## DNA-directed RNA polymerase II subunit RPB1 (POLR2A) in Homo sapiens [P24928] (entries 1 to 284 of 853)

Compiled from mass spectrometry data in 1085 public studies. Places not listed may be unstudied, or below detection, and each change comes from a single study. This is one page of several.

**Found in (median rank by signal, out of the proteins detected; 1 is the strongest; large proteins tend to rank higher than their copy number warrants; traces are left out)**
  fibroblasts (Homo sapiens with Human betaherpesvirus 5); no. 130 of 6900 (1 study)
  TEX cells; no. 140 of 6800 (1 study)
  iPSC-derived neuronal cells; no. 150 of 7600 (1 study)
  embryoid bodies; no. 150 of 7200 (1 study)
  iPSC-derived neural cells; no. 160 of 8300 (1 study)
  LM2 cells; no. 160 of 7400 (1 study)
  K029A cells; no. 170 of 6600 (1 study)
  RC-K8 cells; no. 190 of 7800 (1 study)
  D283 Med cells; no. 260 of 9600 (1 study)
  NCI-H929 cells; no. 270 of 8500 (1 study)
  ovarian clear cell carcinoma cells; no. 240 of 6100 (1 study)
  OCI-Ly1 cells; no. 270 of 7900 (1 study)
  JJN-3 cells; no. 300 of 8400 (1 study)
  SNU-C5 cells (Homo sapiens with Escherichia coli); no. 320 of 9100 (1 study)
  testis; no. 260 of 5700 (1 study)
  1BR3-hTERT cells; no. 290 of 7400 (1 study)
  HFFF-TERT fibroblasts (Homo sapiens with Human betaherpesvirus 5); no. 290 of 7000 (2 studies, 260 to 320)
  MCF7 and T47D cells; no. 300 of 7400 (1 study)
  SNU-C5 cells; no. 320 of 8000 (1 study)
  HFFF-TERT fibroblasts (Homo sapiens with human cytomegalovirus); no. 280 of 5800 (1 study)
  KBM-7 cells; no. 330 of 7500 (1 study)
  giant cell tumor of bone cells; no. 320 of 7000 (1 study)
  cervical squamous cell carcinoma cells; no. 320 of 6300 (1 study)
  GSC456 glioblastoma stem cells; no. 330 of 7000 (1 study)
  cultured breast cell line; no. 340 of 6900 (1 study)
  HFFF2 cells (Homo sapiens with Human betaherpesvirus 5); no. 350 of 6800 (1 study)
  osteosarcoma cells; no. 360 of 7100 (1 study)
  NCI-H1568 cells; no. 370 of 7200 (1 study)
  MDA-MB-231-LM2 cells; no. 330 of 5600 (1 study)
  MEL202 R625G-DEG cells; no. 400 of 7900 (1 study)
  urothelial cells (Homo sapiens with BK polyomavirus); no. 410 of 7500 (1 study)
  urothelial cells; no. 410 of 7500 (1 study)
  renal proximal tubular epithelial cells (Homo sapiens with BK polyomavirus); no. 420 of 7500 (1 study)
  renal proximal tubular epithelial cells; no. 430 of 7500 (1 study)
  HEK293T cells (Homo sapiens with Human immunodeficiency virus 1); no. 160 of 890 (1 study)
  acute myeloid leukemia cells; no. 340 of 4300 (1 study)
  N/TERT-1 keratinocytes; no. 440 of 6900 (1 study)
  Hep3B2.1-7 cells; no. 430 of 6600 (1 study)
  HaCaT cells (Homo sapiens with Human alphaherpesvirus 1); no. 400 of 5800 (1 study)
  HLE-B3 cells; no. 370 of 4600 (1 study)
  stem cell-derived cerebral organoids; no. 410 of 5600 (1 study)
  BT-20 cells; no. 510 of 8100 (1 study)
  KYSE-270 cells; no. 520 of 8300 (1 study)
  A549-hACE2 cells; no. 470 of 6700 (1 study)
  LS180 cells; no. 600 of 11000 (1 study)
  Huh7 cells (Homo sapiens with SARS coronavirus); no. 480 of 6500 (1 study)
  293T cells (Homo sapiens with Severe acute respiratory syndrome coronavirus 2); no. 540 of 7600 (1 study)
  embryonic stem cells; no. 520 of 7100 (6 studies, 210 to 2600)
  cancer cell lines; no. 520 of 6900 (2 studies, 290 to 750)
  foreskin fibroblasts; no. 530 of 7200 (1 study)
  pleura; no. 470 of 5500 (1 study)
  SNU-423 cells; no. 510 of 6600 (1 study)
  A549-hACE2 cells (Homo sapiens with Severe acute respiratory syndrome coronavirus 2); no. 520 of 6700 (1 study)
  tumor; no. 520 of 6200 (1 study)
  Huh7 cells (Homo sapiens with MERS coronavirus); no. 540 of 6900 (1 study)
  fibroblasts (Homo sapiens with Murine respirovirus); no. 570 of 7300 (1 study)
  SK-BR-3 cells; no. 500 of 5600 (3 studies, 500 to 3000)
  COR-L24 cells; no. 640 of 8500 (1 study)
  peripheral blood mononuclear cells; no. 540 of 5900 (5 studies, 340 to 2900)
  VM-Cub-1 cells; no. 350 of 2400 (1 study)
  MOLT-4 cells; no. 540 of 5600 (2 studies, 240 to 840)
  CD4+CCR6+ T cells; no. 520 of 5000 (1 study)
  HL-60 cells; no. 560 of 5700 (3 studies, 200 to 950)
  metastatic pancreatic ductal adenocarcinoma tumor; no. 630 of 7000 (1 study)
  OVCAR-8 cells; no. 600 of 6300 (2 studies, 460 to 740)
  T-ALL cells; no. 530 of 4800 (2 studies, 480 to 590)
  THP-1 macrophages (Homo sapiens with Vaccinia virus); no. 650 of 7200 (1 study)
  urothelial tumor cells; no. 480 of 3700 (1 study)
  GP2d cells; no. 630 of 6200 (1 study)
  fibroblasts (Homo sapiens with human cytomegalovirus); no. 650 of 6600 (1 study)
  U1 cells (Homo sapiens with Human immunodeficiency virus 1); no. 670 of 6400 (1 study)
  KM12L4a cells; no. 630 of 5600 (1 study)
  T2 cells; no. 580 of 4700 (1 study)
  1321N1 cells; no. 880 of 11000 (1 study)
  HFFF2 cells; no. 700 of 6700 (1 study)
  osteoblasts; no. 720 of 7100 (1 study)
  SW480 and SW620 cells; no. 520 of 3700 (1 study)
  MD55A3 cells; no. 770 of 7700 (1 study)
  CD34+ hematopoietic stem/progenitor cells; no. 740 of 7000 (1 study)
  naive pluripotent stem cells; no. 580 of 4300 (1 study)
  peripheral blood AML blasts; no. 670 of 5500 (1 study)
  medulloblastoma tumor; no. 840 of 8300 (1 study)
  kidney tubular epithelial cells; no. 880 of 9200 (1 study)
  TT cells; no. 830 of 8100 (1 study)
  Flp-In T-REx 293 cells; no. 860 of 8300 (1 study)
  LGG275 astrocytoma cells; no. 690 of 5300 (1 study)
  A549 cells (Homo sapiens with Human adenovirus C serotype 5); no. 710 of 5600 (1 study)
  CHP-212 cells; no. 420 of 1900 (1 study)
  medulloblastoma; no. 860 of 7700 (2 studies, 810 to 900)
  MDA-MB-435 cells; no. 440 of 2000 (1 study)
  SU.86.86 cells; no. 880 of 7900 (1 study)
  RCC4 cells; no. 780 of 6300 (1 study)
  RS4;11 cells; no. 750 of 5800 (1 study)
  LNCaP AI cells; no. 810 of 6700 (1 study)
  EOL-1 cells; no. 760 of 5900 (1 study)
  NALM-6 cells; no. 900 of 8100 (1 study)
  Huh7 cells (Homo sapiens with Severe acute respiratory syndrome coronavirus 2); no. 770 of 5900 (2 studies, 440 to 1100)
  mesangial cells; no. 840 of 6800 (1 study)
  ML-2 cells; no. 780 of 5800 (1 study)
  luminal progenitor cells; no. 790 of 5800 (1 study)
  induced pluripotent stem cells; no. 890 of 7200 (19 studies, middle half 620 to 1400)
  iPSC-derived retinal pigment epithelium; no. 910 of 7600 (1 study)
  H9 embryonic stem cells; no. 710 of 4600 (1 study)
  urothelial tumoroids; no. 650 of 3800 (1 study)
  HBLAK cells; no. 520 of 2400 (1 study)
  OCI-AML5 cells; no. 820 of 5900 (1 study)
  CD3+ T cells; no. 600 of 3100 (1 study)
  A673 cells; no. 850 of 5900 (2 studies, 490 to 1200)
  HFFF-TERT fibroblasts; no. 920 of 6900 (2 studies, 460 to 1400)
  cultured cancer cells; no. 1000 of 8300 (1 study)
  SK-N-BE(2) cells (Homo sapiens with Human alphaherpesvirus 3); no. 840 of 5600 (1 study)
  naive T cells; no. 820 of 5400 (1 study)
  HCCLM3 cells; no. 860 of 5800 (1 study)
  pancreatic stroma; no. 820 of 5300 (1 study)
  pancreatic neuroendocrine neoplasm; no. 940 of 7000 (1 study)
  SIG-M5 cells; no. 860 of 5800 (1 study)
  293T cells; no. 830 of 5400 (2 studies, 530 to 1100)
  HEL92.1.7 cells; no. 870 of 5800 (1 study)
  peripheral blood leukemia cells; no. 860 of 5600 (3 studies, 660 to 1100)
  MDA-MB-468 cells; no. 860 of 5600 (5 studies, 310 to 2000)
  conventional CD4+ T cells; no. 630 of 3000 (1 study)
  memory T cells; no. 860 of 5500 (1 study)
  fibroblasts; no. 980 of 7000 (4 studies, 420 to 2700)
  UT-7 cells; no. 900 of 5900 (1 study)
  AML blasts; no. 840 of 5000 (1 study)
  Ewing sarcoma xenograft tumors (Homo sapiens with Mus musculus); no. 890 of 5600 (1 study)
  astrocytes (Homo sapiens with Human immunodeficiency virus 1 with Severe acute respiratory syndrome coronavirus 2); no. 890 of 5600 (1 study)
  SD-1 cells; no. 900 of 5700 (1 study)
  NCI-H660 cells; no. 1200 of 9500 (1 study)
  SK-MEL-28 cells; no. 990 of 7000 (2 studies, 900 to 1100)
  HT-1080 cells; no. 850 of 5000 (5 studies, 700 to 3400)
  OCI-AML2 cells; no. 880 of 5200 (2 studies, 830 to 920)
  Ishikawa cells; no. 1000 of 6800 (1 study)
  SCaBER cells; no. 900 of 5400 (1 study)
  Burkitt lymphoma tumor; no. 850 of 4900 (1 study)
  A549-ACE2 cells; no. 930 of 5700 (3 studies, 340 to 1100)
  A549-ACE2 cells (Homo sapiens with Severe acute respiratory syndrome-related coronavirus); no. 930 of 5700 (1 study)
  RKO cells; no. 900 of 5200 (9 studies, middle half 480 to 1000)
  iPSC-derived cardiac cells; no. 1000 of 6800 (1 study)
  iPS cells; no. 720 of 3400 (5 studies, 600 to 2100)
  regulatory T cells; no. 700 of 3100 (1 study)
  U937 cells; no. 930 of 5400 (6 studies, 290 to 2100)
  TIG-3 cells; no. 1000 of 6700 (1 study)
  PLB-985 cells; no. 980 of 5900 (1 study)
  Mast97 cells; no. 1200 of 8700 (1 study)
  A549 cells (Homo sapiens with Influenza A virus); no. 1200 of 8600 (3 studies, 510 to 1900)
  HFFF-TERT fibroblasts (Homo sapiens with Vaccinia virus); no. 1100 of 6900 (2 studies, 500 to 1600)
  A549-ACE2 cells (Homo sapiens with Severe acute respiratory syndrome coronavirus 2); no. 970 of 5700 (3 studies, 520 to 1200)
  MAST109 cells; no. 1200 of 8700 (1 study)
  PL-21 cells; no. 980 of 5700 (1 study)
  CHME3 cells; no. 800 of 3800 (1 study)
  Kasumi-1 cells; no. 870 of 4500 (3 studies, 740 to 920)
  midbrain organoids; no. 1000 of 6300 (1 study)
  OCI-AML3 cells; no. 860 of 4300 (3 studies, 820 to 1500)
  PeTa cells; no. 790 of 3700 (1 study)
  SET-2 cells; no. 1000 of 5900 (1 study)
  neural progenitor cells; no. 1100 of 6500 (4 studies, 890 to 1700)
  gastric cancer cell lines; no. 1100 of 7500 (1 study)
  KG-1 cells; no. 1000 of 6000 (1 study)
  SKM-1 cells; no. 1000 of 6000 (1 study)
  Ewing sarcoma cells; no. 1200 of 7300 (1 study)
  RH36 cells; no. 880 of 4300 (1 study)
  Calu-3 cells (Homo sapiens with Severe acute respiratory syndrome coronavirus 2); no. 1200 of 7400 (3 studies, 500 to 1800)
  astrocytes (Homo sapiens with Severe acute respiratory syndrome coronavirus 2); no. 1000 of 5600 (1 study)
  JeKo-1 cells; no. 1000 of 5500 (1 study)
  SCC13 cells; no. 910 of 4400 (1 study)
  hematopoietic stem cells; no. 810 of 3500 (1 study)
  head and neck squamous cell carcinoma tumor; no. 1300 of 9200 (1 study)
  bone marrow mesenchymal stem cells; no. 1000 of 5500 (2 studies, 500 to 1600)
  KG-1a cells; no. 1100 of 6000 (1 study)
  QBI-293 cells; no. 1200 of 7000 (1 study)
  HAP1 cells; no. 1200 of 7000 (12 studies, middle half 450 to 1600)
  SK-MEL-239 cells; no. 960 of 4700 (1 study)
  hESC-derived organoids; no. 1200 of 7200 (1 study)
  KCNR cells; no. 1300 of 8700 (1 study)
  MM6 cells; no. 1100 of 5900 (1 study)
  VL-17A cells; no. 1100 of 6100 (1 study)
  mesenchymal stem cells; no. 1200 of 6900 (2 studies, 1100 to 1200)
  451Lu cells; no. 900 of 4000 (1 study)
  HK-2 cells (Homo sapiens with Severe acute respiratory syndrome coronavirus 2); no. 940 of 4300 (1 study)
  P12-ICHIKAWA cells; no. 830 of 3300 (1 study)
  OMM2.3 cells; no. 820 of 3300 (1 study)
  ME-1 cells; no. 1100 of 5800 (1 study)
  LP-1 cells; no. 1300 of 8100 (1 study)
  OPM-2 cells; no. 1300 of 8100 (1 study)
  MOLM-13 cells; no. 1100 of 5800 (3 studies, 920 to 2100)
  iPSC-derived microglia; no. 1200 of 6700 (2 studies, 460 to 2000)
  A2780 cells; no. 1300 of 7300 (3 studies, 1100 to 1400)
  NB1 cells; no. 1400 of 8300 (2 studies, 270 to 2400)
  cancer-associated fibroblasts; no. 1200 of 6700 (2 studies, 450 to 2000)
  HPB-ALL cells; no. 840 of 3200 (1 study)
  LS1034 cells; no. 1300 of 7900 (1 study)
  kidney tubulointerstitium; no. 1200 of 6800 (1 study)
  cardiac organoids; no. 1100 of 5200 (2 studies)
  OMM2.5 cells; no. 870 of 3400 (1 study)
  exocrine pancreas parenchyma; no. 1200 of 5900 (1 study)
  Mono-Mac-6 cells; no. 1200 of 6000 (1 study)
  CCRF-CEM cells; no. 920 of 3600 (1 study)
  OECM-1 cells; no. 1300 of 6700 (1 study)
  temporal cortex; no. 1100 of 5300 (1 study)
  KM12 cells; no. 1100 of 5500 (2 studies)
  MUTZ-3 cells; no. 990 of 4200 (1 study)
  Calu-3 cells; no. 1300 of 7400 (2 studies, 840 to 1800)
  SUM159PT cells; no. 1200 of 5600 (5 studies, 460 to 2800)
  HaCaT cells; no. 1200 of 5800 (5 studies, 300 to 2200)
  LOUCY cells; no. 940 of 3600 (1 study)
  SF188 cells; no. 820 of 2800 (1 study)
  iPSC-derived astrocytes (Homo sapiens with JC polyomavirus); no. 1400 of 7600 (1 study)
  HCT116 cells; no. 1100 of 5400 (32 studies, middle half 850 to 1400)
  WaGa cells (Homo sapiens with Merkel cell polyomavirus); no. 1000 of 4200 (1 study)
  SW620 cells; no. 1300 of 6500 (5 studies, 640 to 2300)
  tumor pericytes; no. 1200 of 5600 (1 study)
  prostate cancer cells; no. 1400 of 8400 (2 studies, 940 to 1900)
  HSMM-C3 cells; no. 1000 of 4100 (1 study)
  dermal microvascular endothelial cells; no. 1300 of 6700 (2 studies, 770 to 1800)
  MKL-1 cells (Homo sapiens with Merkel cell polyomavirus); no. 990 of 3900 (1 study)
  SUIT-2.028 cells; no. 660 of 1700 (1 study)
  thymus; no. 880 of 3100 (1 study)
  1411H cells; no. 730 of 2100 (1 study)
  SW1990 cells; no. 1300 of 7000 (1 study)
  ARPE-19 cells; no. 1300 of 6600 (2 studies, 760 to 1900)
  Panc-1 cells; no. 1300 of 6200 (6 studies, 760 to 3300)
  iPSC-derived midbrain progenitor cells; no. 1300 of 6700 (1 study)
  SUP-T1 cells; no. 910 of 3100 (1 study)
  peripheral blood leukocytes; no. 1000 of 4100 (1 study)
  NCI-H1650 cells; no. 950 of 3300 (1 study)
  naive B cells; no. 940 of 3300 (2 studies, 640 to 1200)
  KARPAS-45 cells; no. 960 of 3400 (1 study)
  CD4+ T cells; no. 1200 of 5200 (4 studies, 930 to 1300)
  Panc 10.05 cells; no. 1200 of 5500 (1 study)
  pluripotent stem cell-derived neurons; no. 1100 of 4100 (1 study)
  HPAC cells; no. 1300 of 6100 (1 study)
  WM239A cells; no. 1400 of 7200 (1 study)
  BT-549 cells; no. 1300 of 5900 (4 studies, 630 to 2200)
  BLM cells; no. 1500 of 7700 (1 study)
  pancreatic stellate cells; no. 1100 of 4200 (1 study)
  hTERT RPE-1 cells; no. 1400 of 7100 (3 studies, 620 to 2200)
  GAMG cells; no. 1400 of 7000 (2 studies, 1300 to 1600)
  NT2-D1 cells; no. 1200 of 4800 (1 study)
  ventricular zone; no. 860 of 2600 (1 study)
  lymphoblastoid cells; no. 1000 of 3600 (2 studies, 1000 to 1100)
  lentoid bodies; no. 1600 of 8700 (1 study)
  ChiPS4 cells; no. 1100 of 3900 (1 study)
  bladder cancer cell lines; no. 1200 of 4900 (1 study)
  proximal tubular epithelial cells; no. 1400 of 6400 (1 study)
  trophectoderm-like cells; no. 1600 of 8600 (1 study)
  Jurkat cells; no. 1400 of 6200 (17 studies, middle half 1000 to 2100)
  HT-29 cells; no. 1500 of 7500 (5 studies, 390 to 2800)
  PEER cells; no. 1000 of 3400 (1 study)
  pancreatic duct-like organoids; no. 1200 of 5200 (2 studies, 780 to 1700)
  lymphoma cell lines; no. 1700 of 9100 (1 study)
  T-REx-293 cells; no. 1500 of 7100 (2 studies, 1000 to 1900)
  neural stem cells; no. 1600 of 8400 (2 studies, 1400 to 1800)
  bone marrow plasma cells; no. 1200 of 4900 (2 studies, 360 to 2100)
  cortical plate; no. 890 of 2600 (1 study)
  A549 cells; no. 1400 of 6300 (25 studies, middle half 1000 to 2100)
  SK-N-SH cells (Homo sapiens with Severe acute respiratory syndrome coronavirus 2); no. 1200 of 4600 (1 study)
  intestine; no. 890 of 2600 (1 study)
  3D bone model; no. 1000 of 3300 (1 study)
  SKOV3-IP1 cells; no. 1400 of 6300 (1 study)
  KMS-34 cells; no. 1200 of 4700 (1 study)
  OVCAR-3 cells; no. 1500 of 7300 (3 studies, 410 to 2800)
  UM-UC-3 cells; no. 1100 of 4100 (2 studies, 1100 to 1200)
  T47D cells; no. 1300 of 5600 (5 studies, 480 to 2600)
  SK-MEL-147 cells; no. 1600 of 8000 (1 study)
  HSB-2 cells; no. 1000 of 3300 (1 study)
  HUVEC-CS cells; no. 1400 of 5900 (1 study)
  tonsil; no. 1300 of 5000 (1 study)
  CD8+ CAR-T cells; no. 1400 of 6400 (1 study)
  UPMD2 cells; no. 1000 of 3200 (1 study)
  Caco-2 cells (Homo sapiens with Severe acute respiratory syndrome coronavirus 2); no. 1300 of 5100 (4 studies, 1100 to 1500)
  synovial membrane; no. 1500 of 7000 (1 study)
  ALL-SIL cells; no. 1000 of 3300 (1 study)
  RT-112 cells; no. 920 of 2600 (1 study)
  MCF-7 cells; no. 1400 of 5900 (23 studies, middle half 960 to 1900)
  IGROV1 cells; no. 1300 of 5200 (1 study)
  AC16 cells (Homo sapiens with Severe acute respiratory syndrome coronavirus 2); no. 1200 of 4400 (1 study)
  Merkel cell carcinoma xenograft tumor (Homo sapiens with Mus musculus); no. 1900 of 11000 (1 study)
  SEM cells; no. 1700 of 8100 (1 study)
  SW1710 cells; no. 920 of 2500 (1 study)
  MOLT-16 cells; no. 1100 of 3400 (1 study)
  22Rv1 cells; no. 1300 of 5100 (9 studies, middle half 1100 to 1700)
  brainstem organoids; no. 1000 of 3000 (1 study)
  retinal pigment epithelium; no. 1600 of 7100 (1 study)